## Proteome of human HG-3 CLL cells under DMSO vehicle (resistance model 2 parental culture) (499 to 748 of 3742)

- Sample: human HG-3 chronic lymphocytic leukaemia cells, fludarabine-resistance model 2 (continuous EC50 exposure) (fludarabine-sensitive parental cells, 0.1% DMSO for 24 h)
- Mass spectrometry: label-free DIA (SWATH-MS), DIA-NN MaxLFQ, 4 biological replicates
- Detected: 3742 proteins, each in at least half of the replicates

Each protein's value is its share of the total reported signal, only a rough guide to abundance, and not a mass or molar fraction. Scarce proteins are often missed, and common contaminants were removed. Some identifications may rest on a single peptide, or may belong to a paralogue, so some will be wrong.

rank	gene name	name	share (%)	detected in
499	PFKP	ATP-dependent 6-phosphofructokinase, platelet type	0.046	4/4
500	HADHA	Trifunctional enzyme subunit alpha, mitochondrial	0.046	4/4
501	ABCE1	ATP-binding cassette sub-family E member 1	0.045	4/4
502	SF3A1	Splicing factor 3A subunit 1	0.045	4/4
503	TMX1	Thioredoxin-related transmembrane protein 1	0.045	4/4
504	UQCRC1	Cytochrome b-c1 complex subunit 1, mitochondrial	0.045	4/4
505	MRPL38	Large ribosomal subunit protein mL38	0.045	4/4
506	ARL6IP5	PRA1 family protein 3	0.045	4/4
507	POLR2A	DNA-directed RNA polymerase II subunit RPB1	0.045	4/4
508	HARS1	Histidine--tRNA ligase, cytoplasmic	0.045	4/4
509	TPR	Nucleoprotein TPR	0.045	4/4
510	DDX17	Probable ATP-dependent RNA helicase DDX17	0.045	4/4
511	GCN1	Stalled ribosome sensor GCN1	0.045	4/4
512	RUVBL1	RuvB-like 1	0.045	4/4
513	FARSB	Phenylalanine--tRNA ligase beta subunit	0.045	4/4
514	TCEA1	Transcription elongation factor A protein 1	0.045	4/4
515	SRP14	Signal recognition particle 14 kDa protein	0.045	4/4
516	WIPF1	WAS/WASL-interacting protein family member 1	0.045	4/4
517	TMPO	Lamina-associated polypeptide 2, isoform alpha	0.044	4/4
518	AIFM1	Apoptosis-inducing factor 1, mitochondrial	0.044	4/4
519	CTPS1	CTP synthase 1	0.044	4/4
520	ICAM1	Intercellular adhesion molecule 1	0.044	4/4
521	PSMC2	26S proteasome regulatory subunit 7	0.044	4/4
522	IQGAP1	Ras GTPase-activating-like protein IQGAP1	0.044	4/4
523	SRRM2	Serine/arginine repetitive matrix protein 2	0.044	4/4
524	RPLP0	Large ribosomal subunit protein uL10	0.043	4/4
525	PSME3	Proteasome activator complex subunit 3	0.043	4/4
526	NUP210	Nuclear pore membrane glycoprotein 210	0.043	4/4
527	EDF1	Endothelial differentiation-related factor 1	0.043	4/4
528	CAND1	Cullin-associated NEDD8-dissociated protein 1	0.043	4/4
529	MAT2B	Methionine adenosyltransferase 2 subunit beta	0.043	4/4
530	PFDN6	Prefoldin subunit 6	0.043	4/4
531	NUP153	Nuclear pore complex protein Nup153	0.043	4/4
532	PFAS	Phosphoribosylformylglycinamidine synthase	0.043	4/4
533	CD48	CD48 antigen	0.043	4/4
534	SNRNP200	U5 small nuclear ribonucleoprotein 200 kDa helicase	0.043	4/4
535	RCC2	Protein RCC2	0.043	4/4
536	CRNKL1	Crooked neck-like protein 1	0.042	4/4
537	KARS1	Lysine--tRNA ligase	0.042	4/4
538	SF3B1	Splicing factor 3B subunit 1	0.042	4/4
539	PSMC6	26S proteasome regulatory subunit 10B	0.042	4/4
540	PPP1CA	Serine/threonine-protein phosphatase PP1-alpha catalytic subunit	0.042	4/4
541	NDUFA4	Cytochrome c oxidase subunit NDUFA4	0.042	4/4
542	RHOG	Rho-related GTP-binding protein RhoG	0.042	4/4
543	LMNB2	Lamin-B2	0.042	4/4
544	EIF3H	Eukaryotic translation initiation factor 3 subunit H	0.042	4/4
545	PRPF8	Pre-mRNA-processing-splicing factor 8	0.042	4/4
546	RBM3	RNA-binding protein 3	0.042	4/4
547	RBM23	Probable RNA-binding protein 23	0.042	4/4
548	ADSS2	Adenylosuccinate synthetase isozyme 2	0.042	4/4
549	RBBP7	Histone-binding protein RBBP7	0.041	4/4
550	HMGA1	High mobility group protein HMG-I/HMG-Y	0.041	4/4
551	HNRNPD	Heterogeneous nuclear ribonucleoprotein D0	0.041	4/4
552	SDHA	Succinate dehydrogenase [ubiquinone] flavoprotein subunit, mitochondrial	0.041	4/4
553	U2SURP	U2 snRNP-associated SURP motif-containing protein	0.041	4/4
554	RAC2	Ras-related C3 botulinum toxin substrate 2	0.041	4/4
555	CHMP4B	Charged multivesicular body protein 4b	0.041	4/4
556	ADH5	Alcohol dehydrogenase class-3	0.041	4/4
557	SSR1	Translocon-associated protein subunit alpha	0.041	4/4
558	SMAP2	Stromal membrane-associated protein 2	0.041	4/4
559	DYNC1H1	Cytoplasmic dynein 1 heavy chain 1	0.041	4/4
560	USP14	Ubiquitin carboxyl-terminal hydrolase 14	0.041	4/4
561	HSD17B12	Very-long-chain 3-oxoacyl-CoA reductase	0.041	4/4
562	ERP44	Endoplasmic reticulum resident protein 44	0.041	4/4
563	NDUFS1	NADH-ubiquinone oxidoreductase 75 kDa subunit, mitochondrial	0.041	4/4
564	R3HCC1	R3H and coiled-coil domain-containing protein 1	0.04	4/4
565	EIF5A	Eukaryotic translation initiation factor 5A-1	0.04	4/4
566	MAPRE1	Microtubule-associated protein RP/EB family member 1	0.04	4/4
567	ENO2	Gamma-enolase	0.04	4/4
568	VASP	Vasodilator-stimulated phosphoprotein	0.04	4/4
569	UBE2M	NEDD8-conjugating enzyme Ubc12	0.04	4/4
570	SAE1	SUMO-activating enzyme subunit 1	0.04	4/4
571	PGLS	6-phosphogluconolactonase	0.04	4/4
572	SMARCB1	SWI/SNF-related matrix-associated actin-dependent regulator of chromatin subfamily B member 1	0.04	4/4
573	IMPA1	Inositol monophosphatase 1	0.04	4/4
574	CHORDC1	Cysteine and histidine-rich domain-containing protein 1	0.04	4/4
575	SF3B3	Splicing factor 3B subunit 3	0.04	4/4
576	VPS26A	Vacuolar protein sorting-associated protein 26A	0.04	4/4
577	PDCD10	Programmed cell death protein 10	0.04	4/4
578	TMEM33	Transmembrane protein 33	0.04	4/4
579	WAS	Actin nucleation-promoting factor WAS	0.04	4/4
580	NOP58	Nucleolar protein 58	0.04	4/4
581	MYL6	Myosin light polypeptide 6	0.04	4/4
582	SF3A3	Splicing factor 3A subunit 3	0.039	4/4
583	ZNF3	Zinc finger protein 3	0.039	4/4
584	AKR1A1	Aldo-keto reductase family 1 member A1	0.039	4/4
585	CCDC50	Coiled-coil domain-containing protein 50	0.039	4/4
586	IRF4	Interferon regulatory factor 4	0.039	4/4
587	RRM1	Ribonucleoside-diphosphate reductase large subunit	0.039	4/4
588	BAG2	BAG family molecular chaperone regulator 2	0.039	4/4
589	HNRNPUL2	Heterogeneous nuclear ribonucleoprotein U-like protein 2	0.039	4/4
590	EIF3M	Eukaryotic translation initiation factor 3 subunit M	0.039	4/4
591	PSMD11	26S proteasome non-ATPase regulatory subunit 11	0.039	4/4
592	GNAI3	Guanine nucleotide-binding protein G(i) subunit alpha-3	0.039	4/4
593	CTSH	Pro-cathepsin H	0.039	4/4
594	VWA8	von Willebrand factor A domain-containing protein 8	0.039	4/4
595	HLA-DPB1	HLA class II histocompatibility antigen, DP beta 1 chain	0.039	4/4
596	PDCD6IP	Programmed cell death 6-interacting protein	0.039	4/4
597	PRMT5	Protein arginine N-methyltransferase 5	0.039	4/4
598	BAX	Apoptosis regulator BAX	0.039	4/4
599	ACAA2	3-ketoacyl-CoA thiolase, mitochondrial	0.039	4/4
600	ACTR1A	Alpha-centractin	0.039	4/4
601	UQCRB	Cytochrome b-c1 complex subunit 7	0.039	4/4
602	PSMD12	26S proteasome non-ATPase regulatory subunit 12	0.038	4/4
603	NAPA	Alpha-soluble NSF attachment protein	0.038	4/4
604	PRPF6	Pre-mRNA-processing factor 6	0.038	4/4
605	BLVRA	Biliverdin reductase A	0.038	4/4
606	RAB8A	Ras-related protein Rab-8A	0.038	4/4
607	LYSMD2	LysM and putative peptidoglycan-binding domain-containing protein 2	0.038	4/4
608	CCAR2	Cell cycle and apoptosis regulator protein 2	0.038	4/4
609	TOMM40	Mitochondrial import receptor subunit TOM40 homolog	0.038	4/4
610	THRAP3	Thyroid hormone receptor-associated protein 3	0.038	4/4
611	TUBA4A	Tubulin alpha-4A chain	0.038	4/4
612	PSMD3	26S proteasome non-ATPase regulatory subunit 3	0.038	4/4
613	SPCS3	Signal peptidase complex subunit 3	0.038	4/4
614	CD44	CD44 antigen	0.038	4/4
615	ATP6V1A	V-type proton ATPase catalytic subunit A	0.038	4/4
616	ACTR3B	Actin-related protein 3B	0.038	2/4
617	HNRNPA3	Heterogeneous nuclear ribonucleoprotein A3	0.038	4/4
618	SLC25A3	Solute carrier family 25 member 3	0.038	4/4
619	TRA2A	Transformer-2 protein homolog alpha	0.038	4/4
620	EIF5B	Eukaryotic translation initiation factor 5B	0.037	4/4
621	APEH	Acylamino-acid-releasing enzyme	0.037	4/4
622	HNRNPAB	Heterogeneous nuclear ribonucleoprotein A/B	0.037	4/4
623	DBNL	Drebrin-like protein	0.037	4/4
624	NSUN2	RNA cytosine C(5)-methyltransferase NSUN2	0.037	4/4
625	GNL3	Guanine nucleotide-binding protein-like 3	0.037	4/4
626	VPS29	Vacuolar protein sorting-associated protein 29	0.037	4/4
627	ZRANB2	Zinc finger Ran-binding domain-containing protein 2	0.037	4/4
628	SSRP1	FACT complex subunit SSRP1	0.037	4/4
629	PMPCB	Mitochondrial-processing peptidase subunit beta	0.037	4/4
630	RPL21	Large ribosomal subunit protein eL21	0.037	4/4
631	DAZAP1	DAZ-associated protein 1	0.036	4/4
632	SLIRP	SRA stem-loop-interacting RNA-binding protein, mitochondrial	0.036	4/4
633	ABCF2	ATP-binding cassette sub-family F member 2	0.036	4/4
634	CPNE3	Copine-3	0.036	4/4
635	GLOD4	Glyoxalase domain-containing protein 4	0.036	4/4
636	PRDX3	Thioredoxin-dependent peroxide reductase, mitochondrial	0.036	4/4
637	LMAN1	Protein ERGIC-53	0.036	4/4
638	SLAMF1	Signaling lymphocytic activation molecule	0.036	4/4
639	SEPTIN6	Septin-6	0.036	4/4
640	SARS1	Serine--tRNA ligase, cytoplasmic	0.036	4/4
641	SAFB	Scaffold attachment factor B1	0.036	4/4
642	FERMT3	Fermitin family homolog 3	0.036	4/4
643	MSH2	DNA mismatch repair protein Msh2	0.036	4/4
644	NUDT5	ADP-sugar pyrophosphatase	0.036	4/4
645	GRB2	Growth factor receptor-bound protein 2	0.036	4/4
646	GFPT1	Glutamine--fructose-6-phosphate aminotransferase [isomerizing] 1	0.036	4/4
647	CAB39	Calcium-binding protein 39	0.036	4/4
648	LASP1	LIM and SH3 domain protein 1	0.036	4/4
649	PDHB	Pyruvate dehydrogenase E1 component subunit beta, mitochondrial	0.036	4/4
650	RPL9	Large ribosomal subunit protein uL6	0.036	4/4
651	FKBP5	Peptidyl-prolyl cis-trans isomerase FKBP5	0.036	4/4
652	PSMC4	26S proteasome regulatory subunit 6B	0.036	4/4
653	GET3	ATPase GET3	0.036	4/4
654	UGDH	UDP-glucose 6-dehydrogenase	0.035	4/4
655	PRKCD	Protein kinase C delta type	0.035	4/4
656	MZB1	Marginal zone B- and B1-cell-specific protein	0.035	4/4
657	PES1	Pescadillo homolog	0.035	4/4
658	MAPK1	Mitogen-activated protein kinase 1	0.035	4/4
659	NSFL1C	NSFL1 cofactor p47	0.035	4/4
660	EIF3B	Eukaryotic translation initiation factor 3 subunit B	0.035	4/4
661	BCLAF1	Bcl-2-associated transcription factor 1	0.035	4/4
662	PLEK	Pleckstrin	0.035	4/4
663	NSDHL	Sterol-4-alpha-carboxylate 3-dehydrogenase, decarboxylating	0.035	4/4
664	SORD	Sorbitol dehydrogenase	0.035	4/4
665	OXCT1	Succinyl-CoA:3-ketoacid coenzyme A transferase 1, mitochondrial	0.035	4/4
666	MYBBP1A	Myb-binding protein 1A	0.035	4/4
667	NPEPPS	Puromycin-sensitive aminopeptidase	0.035	4/4
668	DNAJC8	DnaJ homolog subfamily C member 8	0.034	4/4
669	VAMP8	Vesicle-associated membrane protein 8	0.034	4/4
670	UBE2K	Ubiquitin-conjugating enzyme E2 K	0.034	4/4
671	DCPS	m7GpppX diphosphatase	0.034	4/4
672	DECR1	2,4-dienoyl-CoA reductase [(3E)-enoyl-CoA-producing], mitochondrial	0.034	4/4
673	EMG1	Ribosomal RNA small subunit methyltransferase NEP1	0.034	4/4
674	HAT1	Histone acetyltransferase type B catalytic subunit	0.034	4/4
675	TMED10	Transmembrane emp24 domain-containing protein 10	0.034	4/4
676	CSDE1	Cold shock domain-containing protein E1	0.034	4/4
677	HNRNPH3	Heterogeneous nuclear ribonucleoprotein H3	0.034	4/4
678	NUP50	Nuclear pore complex protein Nup50	0.034	4/4
679	PSMB9	Proteasome subunit beta type-9	0.034	4/4
680	SEC31A	Protein transport protein Sec31A	0.034	4/4
681	SUCLG2	Succinate--CoA ligase [GDP-forming] subunit beta, mitochondrial	0.034	4/4
682	RPL38	Large ribosomal subunit protein eL38	0.034	4/4
683	ATAD3A	ATPase family AAA domain-containing protein 3A	0.034	4/4
684	ZNF207	BUB3-interacting and GLEBS motif-containing protein ZNF207	0.034	4/4
685	COPG1	Coatomer subunit gamma-1	0.034	4/4
686	TIMM23	Mitochondrial import inner membrane translocase subunit Tim23	0.033	4/4
687	ESYT1	Extended synaptotagmin-1	0.033	4/4
688	ABHD14B	Putative protein-lysine deacylase ABHD14B	0.033	4/4
689	LANCL1	Glutathione S-transferase LANCL1	0.033	4/4
690	AIMP2	Aminoacyl tRNA synthase complex-interacting multifunctional protein 2	0.033	4/4
691	RRM2	Ribonucleoside-diphosphate reductase subunit M2	0.033	4/4
692	PQBP1	Polyglutamine-binding protein 1	0.033	4/4
693	NOP56	Nucleolar protein 56	0.033	4/4
694	RPL24	Large ribosomal subunit protein eL24	0.033	4/4
695	PSMC1	26S proteasome regulatory subunit 4	0.033	4/4
696	SNX3	Sorting nexin-3	0.033	4/4
697	PEF1	Peflin	0.033	4/4
698	EIF4B	Eukaryotic translation initiation factor 4B	0.033	4/4
699	COPB1	Coatomer subunit beta	0.033	4/4
700	RAB8B	Ras-related protein Rab-8B	0.033	4/4
701	C1QBP	Complement component 1 Q subcomponent-binding protein, mitochondrial	0.033	4/4
702	ATXN10	Ataxin-10	0.033	4/4
703	GNG5	Guanine nucleotide-binding protein G(I)/G(S)/G(O) subunit gamma-5	0.033	4/4
704	HDGF	Hepatoma-derived growth factor	0.032	4/4
705	SNU13	NHP2-like protein 1	0.032	4/4
706	ANXA5	Annexin A5	0.032	4/4
707	TRMT112	Multifunctional methyltransferase subunit TRM112-like protein	0.032	4/4
708	PMVK	Phosphomevalonate kinase	0.032	4/4
709	API5	Apoptosis inhibitor 5	0.032	4/4
710	EIF4A3	Eukaryotic initiation factor 4A-III	0.032	4/4
711	IMP3	U3 small nucleolar ribonucleoprotein protein IMP3	0.032	4/4
712	RAB18	Ras-related protein Rab-18	0.032	4/4
713	CIRBP	Cold-inducible RNA-binding protein	0.032	4/4
714	RPN2	Dolichyl-diphosphooligosaccharide--protein glycosyltransferase subunit 2	0.032	4/4
715	GFM1	Elongation factor G, mitochondrial	0.032	4/4
716	NADK2	NAD kinase 2, mitochondrial	0.032	2/4
717	CCDC124	Coiled-coil domain-containing protein 124	0.032	4/4
718	ACIN1	Apoptotic chromatin condensation inducer in the nucleus	0.032	4/4
719	PSMB8	Proteasome subunit beta type-8	0.032	4/4
720	POLR2E	DNA-directed RNA polymerases I, II, and III subunit RPABC1	0.032	4/4
721	AARS1	Alanine--tRNA ligase, cytoplasmic	0.032	4/4
722	DR1	Protein Dr1	0.032	4/4
723	NDUFA13	NADH dehydrogenase [ubiquinone] 1 alpha subcomplex subunit 13	0.032	4/4
724	LONP1	Lon protease homolog, mitochondrial	0.032	4/4
725	PDS5A	Sister chromatid cohesion protein PDS5 homolog A	0.032	4/4
726	DDX46	Probable ATP-dependent RNA helicase DDX46	0.032	4/4
727	PGAM5	Serine/threonine-protein phosphatase PGAM5, mitochondrial	0.032	4/4
728	HK1	Hexokinase-1	0.032	4/4
729	CYB5R3	NADH-cytochrome b5 reductase 3	0.032	4/4
730	PTPRC	Receptor-type tyrosine-protein phosphatase C	0.032	4/4
731	COQ9	Ubiquinone biosynthesis protein COQ9, mitochondrial	0.032	4/4
732	PSMA7	Proteasome subunit alpha type-7	0.032	4/4
733	NARS1	Asparagine--tRNA ligase, cytoplasmic	0.032	4/4
734	SEPTIN1	Septin-1	0.032	4/4
735	CORO7	Coronin-7	0.031	4/4
736	ECH1	Delta(3,5)-Delta(2,4)-dienoyl-CoA isomerase, mitochondrial	0.031	4/4
737	PABPC1	Polyadenylate-binding protein 1	0.031	4/4
738	MAP2K6	Dual specificity mitogen-activated protein kinase kinase 6	0.031	4/4
739	GALK1	Galactokinase	0.031	4/4
740	MAP2K1	Dual specificity mitogen-activated protein kinase kinase 1	0.031	4/4
741	FLNB	Filamin-B	0.031	4/4
742	DRG1	Developmentally-regulated GTP-binding protein 1	0.031	4/4
743	G6PD	Glucose-6-phosphate 1-dehydrogenase	0.031	4/4
744	ACOT1	Acyl-coenzyme A thioesterase 1	0.031	4/4
745	ACTBL2	Beta-actin-like protein 2	0.031	4/4
746	MRPL12	Large ribosomal subunit protein bL12m	0.031	4/4
747	SRP68	Signal recognition particle subunit SRP68	0.031	4/4
748	ETFA	Electron transfer flavoprotein subunit alpha, mitochondrial	0.031	4/4